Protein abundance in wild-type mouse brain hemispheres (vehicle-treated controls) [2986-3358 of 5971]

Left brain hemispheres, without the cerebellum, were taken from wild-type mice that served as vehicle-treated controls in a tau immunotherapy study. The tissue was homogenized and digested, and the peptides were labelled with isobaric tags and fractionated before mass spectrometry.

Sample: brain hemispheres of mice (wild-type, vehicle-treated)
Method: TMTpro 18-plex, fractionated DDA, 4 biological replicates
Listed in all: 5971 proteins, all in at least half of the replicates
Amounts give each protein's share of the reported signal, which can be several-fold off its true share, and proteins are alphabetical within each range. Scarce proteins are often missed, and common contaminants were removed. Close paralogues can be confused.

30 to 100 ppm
2900026A02Rik, RIKEN cDNA 2900026A02 gene
Aarsd1, Alanyl-tRNA editing protein Aarsd1
Abhd10, Palmitoyl-protein thioesterase ABHD10, mitochondrial
Ace, Angiotensin-converting enzyme
Adcy8, Adenylate cyclase type 8
Adcyap1r1, Pituitary adenylate cyclase-activating polypeptide type I receptor
Agpat5, 1-acyl-sn-glycerol-3-phosphate acyltransferase epsilon
Akt1, RAC-alpha serine/threonine-protein kinase
Ankrd28, Serine/threonine-protein phosphatase 6 regulatory ankyrin repeat subunit A
Ankrd29, Ankyrin repeat domain 29
Ano10, Anoctamin-10
Anp32b, Acidic leucine-rich nuclear phosphoprotein 32 family member B
Ap1s1, AP-1 complex subunit sigma-1A
Aqp4, Aquaporin-4
Arc, Activity-regulated cytoskeleton-associated protein
Arf4, ADP-ribosylation factor 4
Arglu1, Arginine and glutamate-rich protein 1
Arhgap12, Rho GTPase-activating protein 12
Arhgef1, Rho guanine nucleotide exchange factor 1
Armc8, Armadillo repeat-containing protein 8
As3mt, Arsenite methyltransferase
Asic1, Acid-sensing ion channel 1
Atg16l1, Autophagy-related protein 16-1
Atp5mk, ATP synthase F(0) complex subunit k, mitochondrial
Baiap3, BAI1-associated protein 3
Bcap29, B-cell receptor-associated protein 29
Bcl2l13, Bcl-2-like protein 13
Bola1, BolA-like protein 1
Bpnt2, Golgi-resident adenosine 3',5'-bisphosphate 3'-phosphatase
Bri3bp, BRI3-binding protein
Brinp1, BMP/retinoic acid-inducible neural-specific protein 1
Bsdc1, BSD domain-containing protein 1
Bub3, Mitotic checkpoint protein BUB3
C2cd4c, C2 calcium-dependent domain-containing protein 4C
C9orf72, Guanine nucleotide exchange factor C9orf72 homolog
Ca14, Carbonic anhydrase 14
Cab39l, Calcium-binding protein 39-like
Capn7, Calpain-7
Ccdc127, Coiled-coil domain-containing protein 127
Cda, Cytidine deaminase
Cdh4, Cadherin-4
Cds2, Phosphatidate cytidylyltransferase 2
Chat, Choline O-acetyltransferase
Chd2, Chromodomain-helicase-DNA-binding protein 2
Chkb, Choline/ethanolamine kinase
Chmp2b, Charged multivesicular body protein 2b
Chmp5, Charged multivesicular body protein 5
Chrm4, Muscarinic acetylcholine receptor M4
Chtop, Chromatin target of PRMT1 protein
Clcn6, H(+)/Cl(-) exchange transporter 6
Clic1, Chloride intracellular channel protein 1
Clptm1, Putative lipid scramblase CLPTM1
Clpx, ATP-dependent clpX-like chaperone, mitochondrial
Cmtr1, Cap-specific mRNA (nucleoside-2'-O-)-methyltransferase 1
Cnot3, CCR4-NOT transcription complex subunit 3
Cnpy3, Protein canopy homolog 3
Cnr1, Cannabinoid receptor 1
Cntn4, Contactin-4
Coa6, Cytochrome c oxidase assembly factor 6 homolog
Coa7, Cytochrome c oxidase assembly factor 7
Cog7, Conserved oligomeric Golgi complex subunit 7
Commd6, COMM domain-containing protein 6
Coq5, 2-methoxy-6-polyprenyl-1,4-benzoquinol methylase, mitochondrial
Coq9, Ubiquinone biosynthesis protein COQ9, mitochondrial
Cox6a1, Cytochrome c oxidase subunit 6A1, mitochondrial
Cp, Ceruloplasmin
Cpne9, Copine-9
Cpsf7, Cleavage and polyadenylation specificity factor subunit 7
Creld1, Protein disulfide isomerase Creld1
Crtac1, Cartilage acidic protein 1
Crtc1, CREB-regulated transcription coactivator 1
Cryl1, Lambda-crystallin homolog
Csnk1a1, Casein kinase I isoform alpha
Cspg5, Chondroitin sulfate proteoglycan 5
Cstf2, Cleavage stimulation factor subunit 2
Cutc, Copper homeostasis protein cutC homolog
Cyp2d22, Cytochrome P450
Cyp2j9, unspecific monooxygenase
Cyp51a1, Lanosterol 14-alpha demethylase
Cyth2, Cytohesin-2
Ddx23, Probable ATP-dependent RNA helicase DDX23
Ddx46, Probable ATP-dependent RNA helicase DDX46
Dhrs7, Dehydrogenase/reductase SDR family member 7
Dhrs7b, Dehydrogenase/reductase SDR family member 7B
Dhx36, ATP-dependent DNA/RNA helicase DHX36
Dis3, Exosome complex exonuclease RRP44
Dnal1, Dynein axonemal light chain 1
Dpp9, Dipeptidyl peptidase 9
Ecsit, Evolutionarily conserved signaling intermediate in Toll pathway, mitochondrial
Edf1, Endothelial differentiation-related factor 1
Edil3, EGF-like repeat and discoidin I-like domain-containing protein 3
Eef1e1, Eukaryotic translation elongation factor 1 epsilon-1
Efl1, Elongation factor-like GTPase 1
Eif2a, Eukaryotic translation initiation factor 2A
Eif3k, Eukaryotic translation initiation factor 3 subunit K
Elmod1, ELMO domain-containing protein 1
Elp3, Elongator complex protein 3
Emc3, ER membrane protein complex subunit 3
Emc8, ER membrane protein complex subunit 8
Erlec1, Endoplasmic reticulum lectin 1
Exoc6, Exocyst complex component 6
Fam120b, Constitutive coactivator of peroxisome proliferator-activated receptor gamma
Fam171a2, Protein FAM171A2
Fam210a, Protein FAM210A
Fbxo22, F-box only protein 22
Ferry3, FERRY endosomal RAB5 effector complex subunit 3
Fmn2, Formin-2
Frrs1l, DOMON domain-containing protein FRRS1L
Fsd1l, Fibronectin type III and SPRY domain containing 1-like
Fubp3, Far upstream element (FUSE) binding protein 3
Fxr2, RNA-binding protein FXR2
Galnt16, Polypeptide N-acetylgalactosaminyltransferase 16
Gatad2b, Transcriptional repressor p66-beta
Gga3, ADP-ribosylation factor-binding protein GGA3
Gjb6, Gap junction beta-6 protein
Glb1, Beta-galactosidase
Glrx, Glutaredoxin-1
Gm2a, Ganglioside GM2 activator
Gna12, Guanine nucleotide-binding protein subunit alpha-12
Gng5, Guanine nucleotide-binding protein G(I)/G(S)/G(O) subunit gamma-5
Golga2, Golgin subfamily A member 2
GOLGA7B, Golgin subfamily A member 7B
Gopc, Golgi-associated PDZ and coiled-coil motif-containing protein
Gpr162, Probable G-protein coupled receptor 162
Gpt2, Alanine aminotransferase 2
Grid2, Glutamate receptor ionotropic, delta-2
Grsf1, G-rich sequence factor 1
Gspt2, Eukaryotic peptide chain release factor GTP-binding subunit ERF3B
H2ac21, Histone H2A type 2-B
Hace1, E3 ubiquitin-protein ligase HACE1
Hax1, HCLS1-associated protein X-1
Hbs1l, HBS1-like protein
Hcn4, Potassium/sodium hyperpolarization-activated cyclic nucleotide-gated channel 4
Hdgfl2, Hepatoma-derived growth factor-related protein 2
Hdhd5, Haloacid dehalogenase-like hydrolase domain-containing 5
Hectd1, E3 ubiquitin-protein ligase HECTD1
Hectd3, E3 ubiquitin-protein ligase HECTD3
Hecw1, E3 ubiquitin-protein ligase HECW1
Hid1, Protein HID1
Hm13, Signal peptide peptidase
Hmgb2, High mobility group protein B2
Hspb1, Heat shock protein beta-1
Hspbp1, Hsp70-binding protein 1
Hycc2, Hyccin 2
Ik, Protein Red
Ilk, Scaffold protein ILK
Impdh1, Inosine-5'-monophosphate dehydrogenase 1
Inpp4b, Type II inositol 3,4-bisphosphate 4-phosphatase
Isoc2a, Isochorismatase domain-containing protein 2A
Isyna1, Inositol-3-phosphate synthase 1
Itch, E3 ubiquitin-protein ligase Itchy
Itga1, Integrin alpha-1
Jcad, Junctional cadherin 5-associated protein
Jph1, Junctophilin-1
Jph3, Junctophilin-3
Kazn, Kazrin
Kcna3, Potassium voltage-gated channel subfamily A member 3
Kcnc4, Voltage-gated potassium channel KCNC4
Kcnd3, A-type voltage-gated potassium channel KCND3
Kcnj4, Inward rectifier potassium channel 4
Kcnq5, Potassium voltage-gated channel subfamily KQT member 5
Kdsr, 3-ketodihydrosphingosine reductase
Kidins220, Kinase D-interacting substrate of 220 kDa
Kpna3, Importin subunit alpha-4
Kyat1, Kynurenine--oxoglutarate transaminase 1
Lama4, Laminin subunit alpha-4
Lamp2, Lysosome-associated membrane glycoprotein 2
Lamp5, Lysosome-associated membrane glycoprotein 5
Lamtor1, Ragulator complex protein LAMTOR1
Lclat1, Lysocardiolipin acyltransferase 1
Lin7c, Protein lin-7 homolog C
Lingo1, Leucine-rich repeat and immunoglobulin-like domain-containing nogo receptor-interacting protein 1
Lman2l, VIP36-like protein
Lmbrd2, G-protein coupled receptor-associated protein LMBRD2
Lnpep, Leucyl-cystinyl aminopeptidase
Lrrc8d, Volume-regulated anion channel subunit LRRC8D
Lrrtm4, Leucine-rich repeat transmembrane neuronal protein 4
Lsm2, U6 snRNA-associated Sm-like protein LSm2
Luc7l3, Luc7-like protein 3
Lypla2, Acyl-protein thioesterase 2
Lyst, Lysosomal-trafficking regulator
Lzic, Protein LZIC
M6pr, Cation-dependent mannose-6-phosphate receptor
Macrod1, ADP-ribose glycohydrolase MACROD1
Mal2, Protein MAL2
Map7, Ensconsin
Map9, Microtubule-associated protein 9
Mast3, Microtubule-associated serine/threonine-protein kinase 3
Mbnl2, Muscleblind-like protein 2
Mcam, Cell surface glycoprotein MUC18
Mdp1, Magnesium-dependent phosphatase 1
Metap1, Methionine aminopeptidase 1
Mlc1, Membrane protein MLC1
Mrpl27, Large ribosomal subunit protein bL27m
Mrpl45, Large ribosomal subunit protein mL45
Mrpl49, Large ribosomal subunit protein mL49
Mrps16, Small ribosomal subunit protein bS16m
Mrps26, Small ribosomal subunit protein mS26
Mrps28, Small ribosomal subunit protein bS1m
Mrs2, Magnesium transporter MRS2 homolog, mitochondrial
mt-Nd2, NADH-ubiquinone oxidoreductase chain 2
Mta2, Metastasis-associated protein MTA2
Mtco1, Cytochrome c oxidase subunit 1
Mtss2, Protein MTSS 2
Myadm, Myeloid-associated differentiation marker
Myo5b, Unconventional myosin-Vb
Nbas, Neuroblastoma amplified sequence
Ncald, Neurocalcin-delta
Ncbp1, Nuclear cap-binding protein subunit 1
Ncoa5, Nuclear receptor coactivator 5
Ndufaf3, NADH dehydrogenase [ubiquinone] 1 alpha subcomplex assembly factor 3
Necap2, Adaptin ear-binding coat-associated protein 2
Nek9, Serine/threonine-protein kinase Nek9
Nmt2, Glycylpeptide N-tetradecanoyltransferase 2
Nptx2, Neuronal pentraxin-2
Nrip2, Nuclear receptor-interacting protein 2
Nsmf, NMDA receptor synaptonuclear signaling and neuronal migration factor
Nt5e, 5'-nucleotidase
Nubpl, Iron-sulfur cluster transfer protein NUBPL
Numb, Protein numb homolog
Nup210, Nuclear pore membrane glycoprotein 210
Ociad2, OCIA domain-containing protein 2
Ophn1, Oligophrenin-1
Osbpl2, Oxysterol-binding protein-related protein 2
Oxsm, 3-oxoacyl-[acyl-carrier-protein] synthase, mitochondrial
Pam16, Mitochondrial import inner membrane translocase subunit TIM16
Pbdc1, Protein PBDC1
Pbrm1, Protein polybromo-1
Pcdhgc5, Protocadherin gamma-C5
Pde4d, 3',5'-cyclic-AMP phosphodiesterase 4D
Peak1, Inactive tyrosine-protein kinase PEAK1
Pex14, Peroxisomal membrane protein PEX14
Pfkfb2, 6-phosphofructo-2-kinase/fructose-2,6-bisphosphatase 2
Pgbd5, PiggyBac transposable element-derived protein 5
Pigk, GPI-anchor transamidase
Pigt, GPI-anchor transamidase component PIGT
Pik3r2, Phosphatidylinositol 3-kinase regulatory subunit beta
Pikfyve, 1-phosphatidylinositol 3-phosphate 5-kinase
Pip5k1a, Phosphatidylinositol 4-phosphate 5-kinase type-1 alpha
Pithd1, PITH domain-containing protein 1
Pitpnm3, Membrane-associated phosphatidylinositol transfer protein 3
Plbd2, Putative phospholipase B-like 2
Plin4, Perilipin-4
Pmch, Pro-MCH
Pmm1, Phosphomannomutase 1
Pnck, Calcium/calmodulin-dependent protein kinase type 1B
Pnpla8, Calcium-independent phospholipase A2-gamma
Pnpo, Pyridoxine-5'-phosphate oxidase
Ppip5k1, Inositol hexakisphosphate and diphosphoinositol-pentakisphosphate kinase 1
Ppp1r13b, Apoptosis-stimulating of p53 protein 1
Ppp1r3f, Protein phosphatase 1 regulatory subunit 3F
Ppp2cb, Serine/threonine-protein phosphatase 2A catalytic subunit beta isoform
Ppp2r2c, Serine/threonine-protein phosphatase 2A 55 kDa regulatory subunit B gamma isoform
Ppp2r5c, Serine/threonine-protein phosphatase 2A 56 kDa regulatory subunit gamma isoform
Ppp4r4, Serine/threonine-protein phosphatase 4 regulatory subunit 4
Prickle2, Prickle-like protein 2
Prkag1, 5'-AMP-activated protein kinase subunit gamma-1
Prkar1b, cAMP-dependent protein kinase type I-beta regulatory subunit
Prom1, Prominin-1
Prpf38b, Pre-mRNA-splicing factor 38B
Prpf4, U4/U6 small nuclear ribonucleoprotein Prp4
Psme3, Proteasome activator complex subunit 3
Pten, Phosphatidylinositol 3,4,5-trisphosphate 3-phosphatase and dual-specificity protein phosphatase PTEN
Ptma, Prothymosin alpha
Pts, 6-pyruvoyl tetrahydrobiopterin synthase
Pygl, Glycogen phosphorylase, liver form
Q8VE95, UPF0598 protein C8orf82 homolog
Rab15, Ras-related protein Rab-15
Rab21, Ras-related protein Rab-21
Rab27b, Ras-related protein Rab-27B
Rab33b, Ras-related protein Rab-33B
Ralyl, RNA-binding Raly-like protein
Rbbp7, Histone-binding protein RBBP7
Rcc1, Regulator of chromosome condensation
Rexo2, Oligoribonuclease, mitochondrial
Ric8a, Chaperone Ric-8A
Rit2, GTP-binding protein Rit2
Rlbp1, Retinaldehyde-binding protein 1
Rp2, Protein XRP2
Rpl36, Large ribosomal subunit protein eL36
Rpl38, Large ribosomal subunit protein eL38
Rragb, Ras-related GTP-binding protein B
RtcA, RNA 3'-terminal phosphate cyclase
Rufy2, RUN and FYVE domain-containing 2
S100b, Protein S100-B
S1pr1, Sphingosine 1-phosphate receptor 1
Samhd1, Deoxynucleoside triphosphate triphosphohydrolase SAMHD1
Sap18, Histone deacetylase complex subunit SAP18
Sardh, Sarcosine dehydrogenase, mitochondrial
Sarm1, NAD(+) hydrolase SARM1
Sars2, Serine--tRNA ligase, mitochondrial
Sart1, U4/U6.U5 tri-snRNP-associated protein 1
Scg3, Secretogranin-3
Sdcbp, Syntenin-1
Sdf4, 45 kDa calcium-binding protein
Sema7a, Semaphorin-7A
Sephs1, Selenide, water dikinase 1
Sephs2, Selenide, water dikinase 2
Serpinb9, Leukocyte elastase inhibitor
Shc3, SHC-transforming protein 3
Shfl, Shiftless antiviral inhibitor of ribosomal frameshifting protein homolog
Shisa9, Protein shisa-9
Skic3, Superkiller complex protein 3
Slc22a23, Solute carrier family 22 member 23
Slc25a42, Mitochondrial coenzyme A transporter SLC25A42
Slc6a7, Sodium-dependent proline transporter
Slc7a8, Large neutral amino acids transporter small subunit 2
Slirp, SRA stem-loop-interacting RNA-binding protein, mitochondrial
Slit2, Slit homolog 2 protein
Slitrk1, SLIT and NTRK-like protein 1
Smarcd1, SWI/SNF-related matrix-associated actin-dependent regulator of chromatin subfamily D member 1
Smchd1, Structural maintenance of chromosomes flexible hinge domain-containing protein 1
Smcr8, Guanine nucleotide exchange protein SMCR8
Sntb1, Beta-1-syntrophin
Spire1, Protein spire homolog 1
Srsf10, Serine/arginine-rich splicing factor 10
Stau2, Double-stranded RNA-binding protein Staufen homolog 2
Stmn3, Stathmin-3
Stoml2, Stomatin-like protein 2, mitochondrial
Strada, STE20-related kinase adapter protein alpha
Stub1, E3 ubiquitin-protein ligase CHIP
Stx6, Syntaxin-6
Synj2bp, Synaptojanin-2-binding protein
Tbc1d15, TBC1 domain family member 15
Tbcd, Tubulin-specific chaperone D
Tbk1, Serine/threonine-protein kinase TBK1
Tfip11, Tuftelin-interacting protein 11
Tgfbrap1, Transforming growth factor-beta receptor-associated protein 1
Thoc2, THO complex subunit 2
Tigar, Fructose-2,6-bisphosphatase TIGAR
Timm10, Mitochondrial import inner membrane translocase subunit Tim10
Timm8a1, Mitochondrial import inner membrane translocase subunit Tim8 A
Tjap1, Tight junction-associated protein 1
Tmed7, Transmembrane emp24 domain-containing protein 7
Tmem11, Transmembrane protein 11, mitochondrial
Tmem132b, Transmembrane protein 132B
Tmem163, Transmembrane protein 163
Tnrc6c, Trinucleotide repeat-containing gene 6C protein
Tomm40l, Mitochondrial import receptor subunit TOM40B
Tpbg, Trophoblast glycoprotein
Trip11, Thyroid hormone receptor interactor 11
Trmt112, Multifunctional methyltransferase subunit TRM112-like protein
Tsc22d2, TSC22 domain family protein 2
Ttc1, Tetratricopeptide repeat protein 1
Ttc39b, Tetratricopeptide repeat protein 39B
Tusc3, Dolichyl-diphosphooligosaccharide--protein glycosyltransferase subunit TUSC3
U2surp, U2 snRNP-associated SURP motif-containing protein
Ube2h, Ubiquitin-conjugating enzyme E2 H
Ube2z, Ubiquitin-conjugating enzyme E2 Z
Ube3c, Ubiquitin-protein ligase E3C
Ube4a, Ubiquitin conjugation factor E4 A
Ubl3, Ubiquitin-like protein 3
Ubxn1, UBX domain-containing protein 1
Ubxn2a, UBX domain-containing protein 2A
Upf3b, UPF3 regulator of nonsense transcripts homolog B (yeast)
Usp32, Ubiquitin carboxyl-terminal hydrolase 32
Vac14, Protein VAC14 homolog
Vars2, Valine--tRNA ligase, mitochondrial
Vps13d, Vacuolar protein sorting 13D
Vps28, Vacuolar protein sorting-associated protein 28 homolog
Vps35l, VPS35 endosomal protein-sorting factor-like
Vps4b, Vacuolar protein sorting-associated protein 4B
Vti1a, Vesicle transport through interaction with t-SNAREs homolog 1A
Washc4, WASH complex subunit 4
Ybx1, Y-box-binding protein 1
Yme1l1, ATP-dependent zinc metalloprotease YME1L1
Ywhab, 14-3-3 protein beta/alpha
Zbtb8os, Protein archease
Zc2hc1a, Zinc finger C2HC domain-containing protein 1A
Zcchc8, Zinc finger CCHC domain-containing protein 8
Znfx1, NFX1-type zinc finger-containing protein 1
Zscan18, Zinc finger and SCAN domain containing 18
Zwint, Outer kinetochore KNL1 complex subunit ZWINT